Title: PGK1 (Phosphoglycerate kinase 1) in Bos taurus

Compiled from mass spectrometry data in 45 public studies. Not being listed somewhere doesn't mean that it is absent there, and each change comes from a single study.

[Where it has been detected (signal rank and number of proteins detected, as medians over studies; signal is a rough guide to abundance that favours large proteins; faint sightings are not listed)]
- kidney  rank 50 of 5200 (1 study)
- arcuate nucleus  rank 48 of 4300 (1 study)
- longissimus thoracis muscle  rank 18 of 600 (1 study)
- cumulus cells  rank 37 of 2100 (1 study)
- cerebral cortex  rank 37 of 1200 (1 study)
- peripheral blood lymphocytes  rank 49 of 1900 (1 study)
- skeletal muscle  rank 28 of 580 (2 studies, 21 to 35)
- corpus luteum  rank 53 of 1700 (1 study)
- vitreous humor  rank 44 of 1200 (1 study)
- rumen epithelium  rank 72 of 3000 (1 study)
- anterior pituitary  rank 81 of 3800 (1 study)
- myoblasts  rank 100 of 4800 (1 study)
- MDBK cells  rank 84 of 3100 (1 study)
- MDBK cells (Bos taurus with Caprine alphaherpesvirus 1)  rank 88 of 3100 (1 study)
- testis  rank 110 of 4400 (1 study)
- endometrial epithelial cells  rank 72 of 1700 (1 study)
- submandibular gland  rank 100 of 3100 (1 study)
- granulosa cells  rank 140 of 4100 (1 study)
- soft palate epithelial cells (Bos taurus with Foot-and-mouth disease virus)  rank 110 of 2400 (1 study)
- milk somatic cells  rank 100 of 1500 (1 study)
- foodcrust  rank 46 of 230 (1 study)
- rumen wall  rank 76 of 560 (1 study)
- liver  rank 90 of 720 (1 study)
- oocytes  rank 120 of 700 (2 studies, 47 to 190)
- sperm  rank 200 of 1700 (3 studies, 130 to 1000)
- long bone  rank 57 of 90 (1 study)
- embryo  rank 260 of 1700 (1 study)
- 8-12 cell embryo  rank 320 of 1600 (1 study)
- 4-6 cell embryo  rank 320 of 1600 (1 study)
- milk  rank 170 of 410 (1 study)
- blastocyst  rank 390 of 2200 (2 studies, 230 to 550)
- milk (Bos mutus with Bos taurus)  rank 180 of 410 (1 study)
- blood serum  rank 200 of 400 (1 study)

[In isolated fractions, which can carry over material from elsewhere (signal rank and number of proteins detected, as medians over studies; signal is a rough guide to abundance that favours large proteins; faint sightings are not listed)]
- lens cortex, insoluble fraction  rank 24 of 1200 (1 study)
- vitreous humor, extracellular vesicles  rank 41 of 970 (1 study)
- BL20 cells, extracellular vesicles (Bos taurus with Theileria annulata)  rank 38 of 810 (1 study)
- lens cortex, soluble fraction  rank 36 of 710 (1 study)
- rod outer segments, membranes  rank 120 of 2900 (1 study)
- articular cartilage, culture medium  rank 64 of 470 (1 study)
- bone, guanidine HCl extract  rank 93 of 620 (1 study)
- bone, hydroxylamine extract  rank 89 of 410 (1 study)
- fetal bovine serum, small extracellular vesicles  rank 140 of 800 (1 study)
- ovarian medulla, decellularized extracellular matrix  rank 260 of 2200 (1 study)
- ovarian cortex, decellularized extracellular matrix  rank 240 of 1900 (1 study)
- uterine fluid, extracellular vesicles  rank 230 of 1600 (2 studies, 170 to 300)
- blood serum, filter-retained particles  rank 210 of 1100 (1 study)
- milk, extracellular vesicles  rank 150 of 500 (1 study)
- oviduct, decellularized extracellular matrix  rank 360 of 2500 (1 study)
- endometrium, decellularized extracellular matrix  rank 340 of 1900 (1 study)
- heart, mitochondria  rank 670 of 3500 (1 study)

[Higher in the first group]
- dexamethasone vs untreated, in culture medium of knee articular cartilage explants from 1-2-week-old calves: 1.5× (n=3)
- heat inactivation after EV depletion vs no heat inactivation, in small extracellular vesicles isolated by ultracentrifugation from foetal bovine serum: 4× (n=3)
- heat inactivation after EV depletion vs heat inactivation before EV depletion, in small extracellular vesicles isolated by ultracentrifugation from foetal bovine serum: 2.2× (n=3)

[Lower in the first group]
- mechanical injury vs uninjured, in culture medium of knee articular cartilage explants from 1-2-week-old calves: 1.5× (n=3)

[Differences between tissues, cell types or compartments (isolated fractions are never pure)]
- outer cortex region 1 vs outer cortex region 2, in insoluble fraction of lens cortex fiber cells from bovine lenses: 2× lower (n=4)
- outer cortex region 1 vs outer cortex region 2, in soluble fraction of lens cortex fiber cells from bovine lenses: 1.6× lower (n=4)
- outer cortex region 2 vs inner cortex, in insoluble fraction of lens cortex fiber cells from bovine lenses: 2.5× lower (n=4)